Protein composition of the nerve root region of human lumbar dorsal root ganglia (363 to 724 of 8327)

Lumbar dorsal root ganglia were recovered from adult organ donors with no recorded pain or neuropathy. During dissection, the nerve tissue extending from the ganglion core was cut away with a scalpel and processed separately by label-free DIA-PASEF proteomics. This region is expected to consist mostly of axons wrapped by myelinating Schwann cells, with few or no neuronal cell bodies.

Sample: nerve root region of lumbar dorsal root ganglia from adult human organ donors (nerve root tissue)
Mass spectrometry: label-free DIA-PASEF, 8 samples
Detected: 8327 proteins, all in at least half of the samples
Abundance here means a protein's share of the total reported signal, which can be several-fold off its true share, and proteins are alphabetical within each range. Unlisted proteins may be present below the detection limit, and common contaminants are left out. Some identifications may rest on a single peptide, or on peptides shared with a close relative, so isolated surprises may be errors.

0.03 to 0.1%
gene,name
A1BG,Alpha-1B-glycoprotein
ABI3BP,Target of Nesh-SH3
ACO2,"Aconitate hydratase, mitochondrial"
ACTR1A,Alpha-centractin
ACTR2,Actin-related protein 2
ADD1,Alpha-adducin
ADD3,Gamma-adducin
ADH5,Alcohol dehydrogenase class-3
AHCY,Adenosylhomocysteinase
AKAP12,A-kinase anchor protein 12
APRT,Adenine phosphoribosyltransferase
ARF4,ADP-ribosylation factor 4
ARL8A,ADP-ribosylation factor-like protein 8A
ATIC,Bifunctional purine biosynthesis protein ATIC
ATP5F1C,"ATP synthase F(1) complex subunit gamma, mitochondrial"
ATP6V1A,V-type proton ATPase catalytic subunit A
BCAP31,B-cell receptor-associated protein 31
BSG,Basigin
C1QC,Complement C1q subcomponent subunit C
C9,Complement component C9
CAMSAP2,Calmodulin-regulated spectrin-associated protein 2
CAVIN2,Caveolae-associated protein 2
CAVIN3,Caveolae-associated protein 3
CCT3,T-complex protein 1 subunit gamma
CCT4,T-complex protein 1 subunit delta
CD14,Monocyte differentiation antigen CD14
CD63,CD63 antigen
CLIC4,Chloride intracellular channel protein 4
COL15A1,Collagen alpha-1(XV) chain
COTL1,Coactosin-like protein
COX4I1,"Cytochrome c oxidase subunit 4 isoform 1, mitochondrial"
CPNE2,Copine-2
CS,"Citrate synthase, mitochondrial"
CTSB,Cathepsin B
CYB5R3,NADH-cytochrome b5 reductase 3
CYBRD1,Plasma membrane ascorbate-dependent reductase CYBRD1
DAG1,Dystroglycan 1
DDT,D-dopachrome decarboxylase
DSTN,Destrin
DYNC1H1,Cytoplasmic dynein 1 heavy chain 1
ECHS1,"Enoyl-CoA hydratase, mitochondrial"
EEF1G,Elongation factor 1-gamma
EHD4,EH domain-containing protein 4
EIF4A1,Eukaryotic initiation factor 4A-I
EIF5A,Eukaryotic translation initiation factor 5A-1
ENDOD1,Endonuclease domain-containing 1 protein
ENPP6,Glycerophosphocholine cholinephosphodiesterase ENPP6
EPB41,Protein 4.1
FABP4,"Fatty acid-binding protein, adipocyte"
FABP5,Fatty acid-binding protein 5
FABP7,"Fatty acid-binding protein, brain"
FCGBP,IgGFc-binding protein
FHL1,Four and a half LIM domains protein 1
FUS,RNA-binding protein FUS
GATM,"Glycine amidinotransferase, mitochondrial"
GDI2,Rab GDP dissociation inhibitor beta
GLOD4,Glyoxalase domain-containing protein 4
GLUD1,"Glutamate dehydrogenase 1, mitochondrial"
GNAI3,Guanine nucleotide-binding protein G(i) subunit alpha-3
GNAO1,Guanine nucleotide-binding protein G(o) subunit alpha
GNAS,
GPM6B,Neuronal membrane glycoprotein M6-b
GPX3,Glutathione peroxidase 3
GSTM3,Glutathione S-transferase Mu 3
H1-10,Histone H1.10
HADHA,"Trifunctional enzyme subunit alpha, mitochondrial"
HADHB,"Trifunctional enzyme subunit beta, mitochondrial"
HBD,Hemoglobin subunit delta
HK1,Hexokinase-1
HLA-A,"HLA class I histocompatibility antigen, A alpha chain"
HMGB1,High mobility group protein B1
HMGN2,Non-histone chromosomal protein HMG-17
HNRNPA3,Heterogeneous nuclear ribonucleoprotein A3
HNRNPD,Heterogeneous nuclear ribonucleoprotein D0
HNRNPF,Heterogeneous nuclear ribonucleoprotein F
HRG,Histidine-rich glycoprotein
HSD17B12,Very-long-chain 3-oxoacyl-CoA reductase
HSPD1,"60 kDa heat shock protein, mitochondrial"
IDH1,Isocitrate dehydrogenase [NADP] cytoplasmic
IGHV3-74,Immunoglobulin heavy variable 3-74
IGKV3-20,Immunoglobulin kappa variable 3-20
ILF3,Interleukin enhancer-binding factor 3
ILK,Scaffold protein ILK
ITIH4,Inter-alpha-trypsin inhibitor heavy chain H4
LAMP1,Lysosome-associated membrane glycoprotein 1
LASP1,LIM and SH3 domain protein 1
LGALS3BP,Galectin-3-binding protein
LYZ,Lysozyme C
MAG,Myelin-associated glycoprotein
MAP1LC3A,Microtubule-associated protein 1 light chain 3 alpha
ME1,NADP-dependent malic enzyme
MIF,Macrophage migration inhibitory factor
MLIP,Muscular LMNA-interacting protein
MT-CO2,Cytochrome c oxidase subunit 2
MYO1C,Unconventional myosin-Ic
NAPA,Alpha-soluble NSF attachment protein
NCAM1,Neural cell adhesion molecule 1
NME1,Nucleoside diphosphate kinase A
NPM1,Nucleophosmin
PCMT1,Protein-L-isoaspartate(D-aspartate) O-methyltransferase
PDHA1,"Pyruvate dehydrogenase E1 component subunit alpha, somatic form, mitochondrial"
PDIA6,Protein disulfide-isomerase A6
PFKL,"ATP-dependent 6-phosphofructokinase, liver type"
PFN2,Profilin-2
PGD,"6-phosphogluconate dehydrogenase, decarboxylating"
PHB2,Prohibitin-2
PODN,Podocan
PPA1,Inorganic pyrophosphatase
PPP2R1A,Serine/threonine-protein phosphatase 2A 65 kDa regulatory subunit A alpha isoform
PRDX3,"Thioredoxin-dependent peroxide reductase, mitochondrial"
PSAP,Prosaposin
PYGB,"Glycogen phosphorylase, brain form"
QDPR,Dihydropteridine reductase
RAB11B,Ras-related protein Rab-11B
RAB5B,Ras-related protein Rab-5B
RAB5C,Ras-related protein Rab-5C
RACK1,Small ribosomal subunit protein RACK1
RALA,Ras-related protein Ral-A
RAP1GDS1,Rap1 GTPase-GDP dissociation stimulator 1
RPL10A,Large ribosomal subunit protein uL1
RPL13,Large ribosomal subunit protein eL13
RPL17,Large ribosomal subunit protein uL22
RPL21,Large ribosomal subunit protein eL21
RPL22,Large ribosomal subunit protein eL22
RPL26,Large ribosomal subunit protein uL24
RPL31,Large ribosomal subunit protein eL31
RPL6,Large ribosomal subunit protein eL6
RPL7,Large ribosomal subunit protein uL30
RPL7A,Large ribosomal subunit protein eL8
RPL8,Large ribosomal subunit protein uL2
RPN1,Dolichyl-diphosphooligosaccharide--protein glycosyltransferase subunit 1
RPS14,Small ribosomal subunit protein uS11
RPS16,Small ribosomal subunit protein uS9
RPS18,Small ribosomal subunit protein uS13
RPS3A,Small ribosomal subunit protein eS1
RPS6,Small ribosomal subunit protein eS6
RPS8,Small ribosomal subunit protein eS8
RPS9,Small ribosomal subunit protein uS4
RPSA,Small ribosomal subunit protein uS2
RRAS,Ras-related protein R-Ras
SAA4,Serum amyloid A-4 protein
SCCPDH,Saccharopine dehydrogenase-like oxidoreductase
SEPTIN11,Septin-11
SEPTIN9,Septin-9
SERPINF1,Pigment epithelium-derived factor
SERPINF2,Alpha-2-antiplasmin
SGCD,Delta-sarcoglycan
SH3BGRL,Adapter SH3BGRL
SNCA,Alpha-synuclein
SRSF1,Serine/arginine-rich splicing factor 1
ST13,Hsc70-interacting protein
STOM,Stomatin
TAGLN2,Transgelin-2
TAX1BP3,Tax1-binding protein 3
TBCB,Tubulin-folding cofactor B
TCP1,T-complex protein 1 subunit alpha
THBS1,Thrombospondin-1
THY1,Thy-1 membrane glycoprotein
TLN1,Talin-1
TPPP3,Tubulin polymerization-promoting protein family member 3
TUBB6,Tubulin beta-6 chain
USP14,Ubiquitin carboxyl-terminal hydrolase 14
VAPA,Vesicle-associated membrane protein-associated protein A
VDAC2,Non-selective voltage-gated ion channel VDAC2
VSNL1,Visinin-like protein 1
VWA1,von Willebrand factor A domain-containing protein 1
YWHAQ,14-3-3 protein theta

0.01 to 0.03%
gene,protein
ABHD14B,Putative protein-lysine deacylase ABHD14B
ACAA2,"3-ketoacyl-CoA thiolase, mitochondrial"
ACADVL,"Very long-chain specific acyl-CoA dehydrogenase, mitochondrial"
ACAT2,"Acetyl-CoA acetyltransferase, cytosolic"
ACLY,ATP-citrate synthase
AFM,Afamin
AGRN,Agrin
AHSG,Alpha-2-HS-glycoprotein
AK1,Adenylate kinase isoenzyme 1
AK3,"GTP:AMP phosphotransferase AK3, mitochondrial"
AKR7A2,Aflatoxin B1 aldehyde reductase member 2
ALDH2,"Aldehyde dehydrogenase, mitochondrial"
ALDH7A1,Alpha-aminoadipic semialdehyde dehydrogenase
ANXA7,Annexin A7
AP2M1,AP-2 complex subunit mu
APOB,Apolipoprotein B-100
ARPC2,Actin-related protein 2/3 complex subunit 2
ARPC5,Actin-related protein 2/3 complex subunit 5
ASAH1,Acid ceramidase
ATP5F1D,"ATP synthase F(1) complex subunit delta, mitochondrial"
ATP5PO,"ATP synthase peripheral stalk subunit OSCP, mitochondrial"
ATP6V1F,V-type proton ATPase subunit F
B2M,Beta-2-microglobulin
C11orf54,Ester hydrolase C11orf54
C1S,Complement C1s subcomponent
C4BPA,C4b-binding protein alpha chain
C8G,Complement component C8 gamma chain
CALU,Calumenin
CAMK2A,Calcium/calmodulin-dependent protein kinase type II subunit alpha
CAPN1,Calpain-1 catalytic subunit
CAPN2,Calpain-2 catalytic subunit
CAPNS1,Calpain small subunit 1
CAST,Calpastatin
CAT,Catalase
CAV2,Caveolin-2
CCT2,T-complex protein 1 subunit beta
CCT6A,T-complex protein 1 subunit zeta
CCT8,T-complex protein 1 subunit theta
CD151,CD151 antigen
CD81,CD81 antigen
CLDN19,Claudin-19
CNN2,Calponin-2
COX5B,"Cytochrome c oxidase subunit 5B, mitochondrial"
CPNE3,Copine-3
CRIP1,Cysteine-rich protein 1
CRKL,Crk-like protein
CRYZ,Quinone oxidoreductase
CTNNA1,Catenin alpha-1
DDOST,Dolichyl-diphosphooligosaccharide--protein glycosyltransferase 48 kDa subunit
DDX17,Probable ATP-dependent RNA helicase DDX17
DLD,"Dihydrolipoyl dehydrogenase, mitochondrial"
DLST,"Dihydrolipoyllysine-residue succinyltransferase component of 2-oxoglutarate dehydrogenase complex, mitochondrial"
DMD,Dystrophin
DNM1,Dynamin-1
DPYSL5,Dihydropyrimidinase-related protein 5
DRP2,Dystrophin-related protein 2
ECHDC1,Ethylmalonyl-CoA decarboxylase
EIF4H,Eukaryotic translation initiation factor 4H
EMILIN1,EMILIN-1
ENOPH1,Enolase-phosphatase E1
EPDR1,Mammalian ependymin-related protein 1
ERLIN1,Erlin-1
ERLIN2,Erlin-2
ERP29,Endoplasmic reticulum resident protein 29
ESYT1,Extended synaptotagmin-1
ETFA,"Electron transfer flavoprotein subunit alpha, mitochondrial"
F2,Prothrombin
FABP3,"Fatty acid-binding protein, heart"
FAM186B,Protein FAM186B
FAU,Ubiquitin-like FUBI-ribosomal protein eS30 fusion protein
FDPS,Farnesyl pyrophosphate synthase
GANAB,Neutral alpha-glucosidase AB
GLUL,Glutamine synthetase
GNAQ,Guanine nucleotide-binding protein G(q) subunit alpha
GOT2,"Aspartate aminotransferase, mitochondrial"
GPX1,Glutathione peroxidase 1
GSTM1,Glutathione S-transferase Mu 1
GSTT2,Glutathione S-transferase theta-2
HADH,"Hydroxyacyl-coenzyme A dehydrogenase, mitochondrial"
HDGF,Hepatoma-derived growth factor
HMGB2,High mobility group protein B2
HNRNPM,Heterogeneous nuclear ribonucleoprotein M
HRAS,GTPase HRas
IGHV3-13,Immunoglobulin heavy variable 3-13
IGHV3-7,Immunoglobulin heavy variable 3-7
IGKV1-5,Immunoglobulin kappa variable 1-5
IGLV2-11,Immunoglobulin lambda variable 2-11
IMMT,MICOS complex subunit MIC60
INF2,Inverted formin-2
IQGAP1,Ras GTPase-activating-like protein IQGAP1
KATNAL2,Katanin p60 ATPase-containing subunit A-like 2
KLC1,Kinesin light chain 1
KPNB1,Importin subunit beta-1
LAMA5,Laminin subunit alpha-5
LAMP2,Lysosome-associated membrane glycoprotein 2
LANCL1,Glutathione S-transferase LANCL1
LAP3,Cytosol aminopeptidase
MARCKS,Myristoylated alanine-rich C-kinase substrate
MARCKSL1,MARCKS-related protein
MATN2,Matrilin-2
MVP,Major vault protein
MYADM,Myeloid-associated differentiation marker
MYH14,Myosin-14
MYL12A,Myosin regulatory light chain 12A
NAP1L1,Nucleosome assembly protein 1-like 1
NES,Nestin
NONO,Non-POU domain-containing octamer-binding protein
NT5E,5'-nucleotidase
PAFAH1B1,Platelet-activating factor acetylhydrolase IB subunit beta
PALM,Paralemmin-1
PALS2,Protein PALS2
PARP1,Poly [ADP-ribose] polymerase 1
PARVA,Alpha-parvin
PCBP1,Poly(rC)-binding protein 1
PDCD6IP,Programmed cell death 6-interacting protein
PDIA4,Protein disulfide-isomerase A4
PDLIM1,PDZ and LIM domain protein 1
PFKM,"ATP-dependent 6-phosphofructokinase, muscle type"
PFKP,"ATP-dependent 6-phosphofructokinase, platelet type"
PGRMC1,Membrane-associated progesterone receptor component 1
PHB,
PPP2CA,Serine/threonine-protein phosphatase 2A catalytic subunit alpha isoform
PRKCSH,Glucosidase 2 subunit beta
PRNP,
PSMA1,Proteasome subunit alpha type-1
PSMA4,Proteasome subunit alpha type-4
PSMA5,Proteasome subunit alpha type-5
PSMA7,Proteasome subunit alpha type-7
PSME3,Proteasome activator complex subunit 3
PURA,Transcriptional activator protein Pur-alpha
RAB14,Ras-related protein Rab-14
RAB18,Ras-related protein Rab-18
RAB2A,Ras-related protein Rab-2A
RAB35,Ras-related protein Rab-35
RAB6A,Ras-related protein Rab-6A
RAP2A,Ras-related protein Rap-2a
RBMX,"RNA-binding motif protein, X chromosome"
RMDN3,Regulator of microtubule dynamics protein 3
RNPEP,Aminopeptidase B
RPL10,Large ribosomal subunit protein uL16
RPL11,Large ribosomal subunit protein uL5
RPL13A,Large ribosomal subunit protein uL13
RPL14,Large ribosomal subunit protein eL14
RPL15,Large ribosomal subunit protein eL15
RPL18,Large ribosomal subunit protein eL18
RPL27,Large ribosomal subunit protein eL27
RPL28,Large ribosomal subunit protein eL28
RPL30,Large ribosomal subunit protein eL30
RPL35,Large ribosomal subunit protein uL29
RPL36,Large ribosomal subunit protein eL36
RPL4,Large ribosomal subunit protein uL4
RPL5,Large ribosomal subunit protein uL18
RPLP0,Large ribosomal subunit protein uL10
RPS11,Small ribosomal subunit protein uS17
RPS15A,Small ribosomal subunit protein uS8
RPS2,Small ribosomal subunit protein uS5
RPS28,Small ribosomal subunit protein eS28
S100A4,Protein S100-A4
S100A6,Protein S100-A6
SAR1A,Small COPII coat GTPase SAR1A
SCARB2,Lysosome membrane protein 2
SCRN1,Secernin-1
SELENBP1,Methanethiol oxidase
SFPQ,"Splicing factor, proline- and glutamine-rich"
SGCB,Beta-sarcoglycan
SLC22A3,Solute carrier family 22 member 3
SND1,Staphylococcal nuclease domain-containing protein 1
SORD,Sorbitol dehydrogenase
SQOR,"Sulfide:quinone oxidoreductase, mitochondrial"
SRI,Sorcin
SRM,Spermidine synthase
SRSF4,Serine/arginine-rich splicing factor 4
STIP1,Stress-induced-phosphoprotein 1
STXBP1,Syntaxin-binding protein 1
SURF4,Surfeit locus protein 4
TGM2,Protein-glutamine gamma-glutamyltransferase 2
TINAGL1,Tubulointerstitial nephritis antigen-like
TMED9,Transmembrane emp24 domain-containing protein 9
TMEM109,Voltage-gated monoatomic cation channel TMEM109
TMEM43,Transmembrane protein 43
TMPO,
TNC,Tenascin
TNS1,Tensin-1
TPT1,Translationally-controlled tumor protein
TRIM28,Transcription intermediary factor 1-beta
TTR,Transthyretin
TXNDC5,Thioredoxin domain-containing protein 5
UBE2N,Ubiquitin-conjugating enzyme E2 N
UBE2V1,Ubiquitin-conjugating enzyme E2 variant 1
UQCRC1,"Cytochrome b-c1 complex subunit 1, mitochondrial"
USP5,Ubiquitin carboxyl-terminal hydrolase 5
VDAC1,Non-selective voltage-gated ion channel VDAC1
VPS26A,Vacuolar protein sorting-associated protein 26A
XRCC6,X-ray repair cross-complementing protein 6
ZC3H6,Zinc finger CCCH domain-containing protein 6